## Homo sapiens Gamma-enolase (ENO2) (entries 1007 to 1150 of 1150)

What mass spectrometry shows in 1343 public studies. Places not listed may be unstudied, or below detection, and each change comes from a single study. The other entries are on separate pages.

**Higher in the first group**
- 3D neurosphere culture vs 2D monolayer culture — iPSC-derived neural stem cells from human donors — 2.2x (n=5)
- day 21 neural stem cells vs day 0 iPSCs — 3D neural stem cell spheroids derived from human SBAD2 iPSCs by neural induction vs human SBAD2 induced pluripotent stem cells — 2.7x (n=5)
- acinar cell carcinoma vs normal — formalin-fixed paraffin-embedded pancreas tissue from people — 5.3x (n=9)
- pancreatoblastoma vs normal — formalin-fixed paraffin-embedded pancreas tissue from people — 5.2x (n=9)
- pancreatic ductal adenocarcinoma vs normal — formalin-fixed paraffin-embedded pancreas tissue from people — 10x (n=9)
- JWJ-01-306 (3 days) vs DMSO — human pancreatic ductal adenocarcinoma cells — 1.5x (n=3)
- JWJ-01-306 (5 days) vs DMSO — human pancreatic ductal adenocarcinoma cells — 2.1x (n=3)
- sotorasib plus JWJ-01-306 vs sotorasib alone (5 days) — human pancreatic ductal adenocarcinoma cells — 1.8x (n=3)
- PC3 prostate cancer cells vs benign RWPE-1 cells, both in MEM — human PC3 prostate cancer cells vs human RWPE-1 benign prostate epithelial cells — 5.5x (n=3)
- STAU1 knockdown vs control — human RD embryonal rhabdomyosarcoma cells — 2.3x (n=3)
- day 8 vs day 0 of neuronal induction, 2D culture — human ReNcell neural stem cells differentiated into neurons — 1.7x (n=2)
- day 18 vs day 0 of neuronal induction, 2D culture — human ReNcell neural stem cells differentiated into neurons — 1.9x (n=2)
- 10 µM TBBPA vs DMSO (8 days) — in vitro differentiated human SGBS adipocytes — 1.9x (n=4)
- differentiated vs undifferentiated, wild type — human SH-SY5Y neuroblastoma cells — 2x (n=3)
- FT671 vs DMSO, undifferentiated — human SH-SY5Y neuroblastoma cells — 1.7x (n=3)
- retinoic acid then retinoic acid plus TPA in 10% FBS for 6 days vs undifferentiated — human SH-SY5Y neuroblastoma cells — 1.6x (n=3)
- retinoic acid then retinoic acid plus TPA in 3% FBS for 6 days vs undifferentiated — human SH-SY5Y neuroblastoma cells — 1.9x (n=3)
- 3D culture vs 2D culture — human SK-HEP-1 hepatocellular carcinoma cells — 3.3x (n=4)
- leiomyosarcoma vs undifferentiated pleomorphic sarcoma — formalin-fixed paraffin-embedded soft tissue sarcoma tumours from patients — 2.9x (n=10)
- 8 days vs 0 min of differentiation — human pluripotent stem cells differentiating into cerebral organoids — 1.3x (n=4)
- DOT1L inhibitor plus EZH2 inhibitor vs DMSO — human SU-DHL-6 diffuse large B cell lymphoma cells — 1.8x (n=4)
- MZ1-resistant vs parental — human SUM159 breast cancer cells — 2.2x (n=4)
- hypoxia vs normoxia, both at pH 7.4 — human SW1222 colorectal cancer cells — 4.9x (n=3)
- hypoxia vs normoxia, both at pH 6.4 — human SW1222 colorectal cancer cells — 11x (n=3)
- acidic pH 6.4 vs pH 7.4, both in hypoxia — human SW1222 colorectal cancer cells — 3.3x (n=3)
- chronic vs acute stimulation at day 8 — in vitro stimulated primary human T cells — 1.9x (n=3)
- early-onset Alzheimer's disease vs age-matched cognitively unimpaired younger controls — post-mortem middle temporal lobe grey matter from human donors — 1.9x (n=11)
- PMA-differentiated M0 macrophages vs undifferentiated THP-1 monocytes — PMA-differentiated human THP-1 macrophages vs human THP-1 cells — 2.8x (n=3)
- temozolomide for 13 days vs untreated — human U251 glioblastoma cells under continuous temozolomide treatment — 1.5x (n=5)

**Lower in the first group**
- inflammatory cytokines (TNF-alpha, IL-6, sIL-6R) vs untreated — culture medium of human articular cartilage explants — 3.5x (n=3, technical repeats)
- osteogenic induction for 14 days vs growth medium (day 0), mock control cells — human ASC/TERT1 adipose-derived mesenchymal stem cells carrying an empty vector — 4.8x (n=3)
- osteogenic induction for 14 days vs growth medium (day 0), control shRNA cells — human ASC/TERT1 adipose-derived mesenchymal stem cells carrying a control shRNA vector — 6.1x (n=3)
- EBV infection (2 days) vs uninfected — primary B cells isolated from human peripheral blood and cultured — 1.4x (n=3)
- schizophrenia patient-derived vs healthy control-derived — cerebral organoids (35-40 days in vitro) differentiated from human induced pluripotent stem cells — 1.6x (n=8)
- colorectal cancer tumor vs adjacent normal tissue — colon tissue from colorectal cancer patients — 2.3x (n=45)
- colorectal adenocarcinoma vs matched benign colonic mucosa — colorectal adenocarcinoma tissue of colorectal cancer patients vs colonic mucosa of colorectal cancer patients — 1.6x (n=15)
- rosiglitazone vs solvent control — adipocytes differentiated in culture from stromal vascular fraction cells of human subcutaneous adipose tissue — 1.8x (n=7)
- 40 µM berberine vs DMSO control — human DLD-1 colon cancer cells — 2.8x (n=3, technical repeats)
- BRG1 knockout after 8 months vs early time point — human HCT116 colorectal cancer cells — 1.3x (n=2)
- E326K GCase overexpression vs empty vector — human Flp-In T-REx HEK293 cells inducibly expressing V5-FLAG-tagged GCase or empty vector — 1.4x (n=2)
- L444P GCase overexpression vs empty vector — human Flp-In T-REx HEK293 cells inducibly expressing V5-FLAG-tagged GCase or empty vector — 1.5x (n=2)
- cPDS vs untreated — human HEK293T cells — 1.6x (n=5)
- day 12 of hepatogenic differentiation vs day 0 undifferentiated — human induced pluripotent stem cells undergoing hepatogenic differentiation — 2.3x (n=4)
- day 12 of HC3X differentiation vs day 0 undifferentiated — human induced pluripotent stem cells undergoing hepatogenic differentiation — 3.7x (n=4)
- day 20 of HC3X differentiation vs day 0 undifferentiated — human induced pluripotent stem cells undergoing hepatogenic differentiation — 2.4x (n=4)
- MG132 (from 2 h after infection) vs no MG132, in vaccinia virus infection at 12 h — human HFFF-TERT fibroblasts — 1.5x (n=3)
- Torin2 (24 h) vs DMSO — human HMC3 microglial cells — 1.5x (n=3)
- induced hepatocytes vs iPSCs, both control — induced hepatocytes differentiated from human iPSCs in culture vs human induced pluripotent stem cells — 1.7x (n=5)
- day 4 vs day 0 of neuronal differentiation — H9 human embryonic stem cells differentiating into induced neurons by NGN2 induction — 1.4x (n=2)
- day 6 vs day 0 of neuronal differentiation — H9 human embryonic stem cells differentiating into induced neurons by NGN2 induction — 2x (n=2)
- aneurysm tissue without thrombus vs control aorta — infrarenal abdominal aorta tissue from human adults — 6.3x (n=5)
- iPSC-derived endothelial cells (day 21) vs undifferentiated iPSCs — human iPSC-derived endothelial cells vs human induced pluripotent stem cells — 3x (n=3)
- day 17 of differentiation vs day 0 — human induced pluripotent stem cells differentiated into keratinocytes in culture — 2.8x (n=5)
- passage 0 vs day 17 of differentiation — human induced pluripotent stem cells differentiated into keratinocytes in culture — 1.7x (n=5)
- day 3 of neuronal differentiation vs undifferentiated iPSCs — human KOLF2.1J iPSCs differentiated into neurons in culture — 2.4x (n=5)
- HSV-1 (MOI 1, 5 days) vs mock infection — human iPSC-derived (KOLF2.1J) neurons differentiated for 21 days — 1.6x (n=3)
- day 9 of differentiation vs day 0 iPSCs — human Ff-I01 iPSCs differentiated into hepatocyte-like cells in 2D culture — 1.6x (n=3)
- day 11 of differentiation vs day 0 iPSCs — human Ff-I01 iPSCs differentiated into hepatocyte-like cells in 2D culture — 3x (n=3)
- day 13 of differentiation vs day 0 iPSCs — human Ff-I01 iPSCs differentiated into hepatocyte-like cells in 2D culture — 5.7x (n=3)
- day 17 of differentiation vs day 0 iPSCs — human Ff-I01 iPSCs differentiated into hepatocyte-like cells in 2D culture — 14x (n=2)
- day 21 of differentiation vs day 0 iPSCs — human Ff-I01 iPSCs differentiated into hepatocyte-like cells in 2D culture — 11x (n=3)
- basal-out suspension culture vs Matrigel culture, both in differentiation medium for 6 days — human jejunal enteroids derived from adult stem cells — 3.9x (n=4)
- chronic BRAF-inhibitor resistant vs parental, both DMSO-treated — human K029A melanoma cells — 4.6x (n=3)
- severe alcohol-related hepatitis vs healthy liver — RIPA-soluble protein fraction of human liver tissue — 1.7x (n=11)
- alcohol-related cirrhosis vs healthy liver — RIPA-soluble protein fraction of human liver tissue — 1.9x (n=11)
- apalutamide-resistant vs parental — human LNCaP prostate cancer cells grown as 3D organoids in matrix — 2.4x (n=4)
- 3T3-L1A-derived extracellular vesicles (2 µg/ml, 48 h) vs untreated — human MCF-7 breast cancer cells — 1.6x (n=9)
- pomalidomide (24 h) vs DMSO — human MM.1S multiple myeloma cells — 1.4x (n=2)
- baicalein vs control, both stimulated with TGF-β1 — human MRC-5 lung fibroblast cells — 1.8x (n=3)
- DNMT3L knockout vs wild type — chromatin-enriched fraction of human H9 naive pluripotent stem cells — 1.9x (n=3)
- ALAS1 sgRNA vs scrambled sgRNA, 6 days after doxycycline — human OCI-AML3 acute myeloid leukemia cells with doxycycline-induced sgRNA expression — 2.1x (n=4)
- day 59 duct-like organoids vs day 13 pancreatic progenitors — pancreatic cells differentiated in vitro from human embryonic stem cell line HUES8 — 3x (n=3)
- long-term zinc treatment vs untreated — human PC-3 prostate cancer cells — 2.6x (n=3)
- 48 h after enzymatic dissociation vs undissociated monolayer — human induced pluripotent stem cell-derived retinal pigment epithelium monolayers — 1.5x (n=3)
- enlarged cells vs contact-inhibited cells, both in palbociclib for 6 days — human RPE1 cells arrested in G1 with palbociclib — 1.5x (n=3)
- 10 µM TCBPS vs DMSO (8 days) — in vitro differentiated human SGBS adipocytes — 1.5x (n=4)
- c-Myc overexpression vs immortalized TS cells — human TIG-3 diploid fibroblasts — 4.5x (n=4)
- 2% DMSO vs N2B27 medium without DMSO — human naive pluripotent stem cells differentiated in 2D culture toward trophectoderm — 1.5x
- U266 EVs vs MM.1s EVs — extracellular vesicles from human U266 multiple myeloma cells vs extracellular vesicles from human MM.1s multiple myeloma cells — 3.8x (n=3)
- CPSF6 knockdown vs non-silencing control, both at 37 °C — human U-2 OS osteosarcoma cells — 1.7x (n=4)
- CPSF6 knockdown vs non-silencing control, both at 32 °C — human U-2 OS osteosarcoma cells — 2.2x (n=4)
- CPSF6 knockdown vs non-silencing control, both at 39 °C — human U-2 OS osteosarcoma cells — 2x (n=4)
- 32 °C vs 37 °C in CPSF6 knockdown cells — human U-2 OS osteosarcoma cells — 1.6x (n=4)

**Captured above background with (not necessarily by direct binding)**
- 3D spheroids (tumor-initiating cell enriched) vs 2D culture — human L3.6pl pancreatic cancer cells — 2.2x (n=2)
- 3D spheroids (tumor-initiating cell enriched) vs 2D culture — human L3.6sl pancreatic cancer cells — 1.7x (n=2)
- endocytosed biotinylated capture vs control capture, hypoxia — streptavidin pull-downs from patient-derived glioblastoma culture U3047MG — 6.8x (n=3)
- surface-biotinylated capture vs control capture, hypoxia — streptavidin pull-downs from human U87MG glioma cells — 3.6x (n=3)
- endocytosed biotinylated capture vs control capture, hypoxia — streptavidin pull-downs from human U87MG glioma cells — 3x (n=3)

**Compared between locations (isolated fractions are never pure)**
- embryonal carcinoma cells vs foreskin fibroblasts — Homo sapiens — 4.9x higher (n=3)
- anion exchange late peak vs protein extract — guanidine-HCl extracts of thoracic aortic aneurysm tissue from patients — 2x higher (n=3)
- density fraction 4 (endo-lysosomal-enriched EVs) vs fraction 1 (plasma membrane-enriched EVs) — extracellular vesicles isolated by density gradient from postmortem brain tissue of individuals with Alzheimer's disease — 2.4x lower (n=8)
- density fraction 7 (mitochondria-enriched EVs) vs fraction 4 (endo-lysosomal-enriched EVs) — extracellular vesicles isolated by density gradient from postmortem brain tissue of individuals with Alzheimer's disease — 2x lower (n=8)
- density fraction 8 vs fraction 1 — extracellular vesicles isolated by density gradient from postmortem brain tissue of individuals with Alzheimer's disease — 2.9x lower (n=5)
- immune-enriched vs tumor-enriched cellular neighborhood — archival FFPE triple-negative breast cancer tissue, laser-microdissected cellular neighborhoods — 2.2x higher (n=4)
- CAF secretome vs colorectal cancer cell secretome — Homo sapiens culture medium — 1.7x lower (n=9)
- nucleus vs cytosol, resting cells — Homo sapiens CD4+ T cells — 3.9x lower (n=3)
- membrane/organelle fraction vs cytosol, resting cells — Homo sapiens CD4+ T cells — 3.8x lower (n=3)
- CD8+ T cells vs B cells — Homo sapiens — 3.5x higher (n=4)
- isolated cerebral vessels vs bulk cortical tissue — cortical brain tissue of healthy adult humans — 6x lower (n=4)
- DCX-YFP high vs DCX-YFP negative cells, time point 1 — FACS-sorted cells from human cerebral organoids carrying a DCX-YFP reporter — 2.6x higher (n=3)
- DCX-YFP positive vs negative cells, time point 2 — FACS-sorted cells from human cerebral organoids carrying a DCX-YFP reporter — 3.6x higher (n=3)
- DCX-YFP positive vs negative cells, time point 3 — FACS-sorted cells from human cerebral organoids carrying a DCX-YFP reporter — 3x higher (n=3)
- cortical plate vs ventricular zone — microdissected layers of human developing neocortex — 4.3x higher (n=4, technical repeats)
- cultured fibroblasts vs cultured keratinocytes — Homo sapiens — 2.6x higher (n=5)
- supermeres vs extracellular vesicle pellet, 2D culture — conditioned medium of human DiFi colorectal cancer cells — quantified only in Supermere 2D (n=3)
- embryonic stem cells vs foreskin fibroblasts — Homo sapiens — 3.5x higher (n=3)
- FOXJ1-positive vs FOXJ1-negative epithelium — laser-microdissected epithelial cells from human fallopian tube lesions and high-grade serous carcinoma — 2.3x higher (n=25)
- fibroblasts vs iPSCs — Homo sapiens — 1.5x higher (n=3)
- red HAVOC partition vs bulk section — FFPE IDH-wild-type glioblastoma tissue sections — 2.1x lower (n=3)
- yellow vs red HAVOC partition — FFPE IDH-wild-type glioblastoma tissue sections — 2.3x higher (n=3)
- immortalized HCMEC/D3 cells vs primary HBMVEC — Homo sapiens — 1.6x higher (n=3)
- nuclear fraction vs cytoplasmic fraction — Homo sapiens HEK293F cells — 15x lower (n=4)
- microsomes vs cell lysate — human HEK293T cells expressing cleavable epitope-tagged REEP5 — 1.4x lower (n=3)
- HLE cells vs PH5CH hepatocytes — Homo sapiens — 1.7x higher (n=3)
- HT-29 cells vs iPSCs — Homo sapiens — 1.6x lower (n=3)
- Huh-7 Lunet hepatoma cells vs HEK293 cells — Homo sapiens — quantified only in HEK293 (n=4)
- HUVECs vs iPSCs — Homo sapiens — 2.5x lower (n=3)
- hiPS cells vs HEK293 cells, both carrying inducible KRAB-dCas9 — Homo sapiens — 15x higher (n=3)
- neurites vs somata, wild-type ZNF804A — Homo sapiens iPSC-derived cortical neurons — 4.3x higher (n=5)
- KURAMOCHI vs CAOV3 cells — Homo sapiens — 3.6x lower (n=6)
- monocytes vs CD8+ T cells — Homo sapiens — quantified only in CD8 T cells (n=4)
- extracellular vesicle fraction vs soluble factor fraction — serum-free conditioned medium of human MRC5 lung fibroblasts — 3.2x lower (n=5)
- nucleus vs whole cell input — human neural stem cells — 3.4x lower (n=4)
- nucleus vs cytosol — human neural stem cells — 3.8x lower (n=4)
- hSYN1::dTomato+ neurons vs SOX2::EGFP+ progenitors at day 40 — Homo sapiens — 2.1x higher (n=3)
- hSYN1::dTomato+ neurons vs SOX2::EGFP+ progenitors at day 60 — Homo sapiens — 1.8x higher (n=3)
- hSYN1::dTomato+ neurons vs SOX2::EGFP+ progenitors at day 90 — Homo sapiens — 1.4x higher (n=3)
- hSYN1::dTomato+ neurons vs SOX2::EGFP+ progenitors at day 120 — Homo sapiens — 1.7x higher (n=3)
- islets vs exocrine tissue, non-pregnant — Homo sapiens — 12x higher (n=6)
- stroma vs tumor epithelium — Homo sapiens — 1.9x higher (n=15)
- large EVs vs small EVs, both from non-demented controls — Homo sapiens prefrontal cortex — 2.4x higher (n=3, technical repeats)
- RKO cells vs iPSCs — Homo sapiens — 1.8x higher (n=3)
- type II vs type I fibers, before training — Homo sapiens skeletal muscle — 2x higher (n=12)
- type II vs type I fibers, before training — Homo sapiens skeletal muscle — 1.7x higher (n=12)
- skull vs pelvis — Homo sapiens — 2.8x higher (n=15)
- skull vs vertebra — Homo sapiens — 1.7x higher (n=15)
- spinal cord vs cerebral cortex — formalin-fixed paraffin-embedded mid-gestation human fetal brain tissue (14-16 gestational weeks) — 2.5x higher (n=6)
- subacromial bursa vs supraspinatus tendon — Homo sapiens — 2.3x lower (n=7)
- small membrane-bound remnants vs cell lysate — human SW480 colorectal cancer cells — 3.6x lower (n=3)
- extracellular vesicles vs whole cell lysate — Homo sapiens trophectoderm stem cells — 1.9x higher (n=6)
- type 2 vs type 1 fibres, before training — Homo sapiens — 2.2x higher (n=5)
- purified myelin vs white matter homogenate — Homo sapiens white matter — 6.8x lower (n=2)

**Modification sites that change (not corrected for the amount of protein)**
- K335 acetylation (P09104): HDAC3 knockout with catalytically inactive HDAC3 vs wild type — human HAP1 cells — 1.6x higher (n=3)
- T191 phosphorylation (P09104): 10% serum (10 min) vs untreated — human ML-1 cells — 5.5x higher (n=4)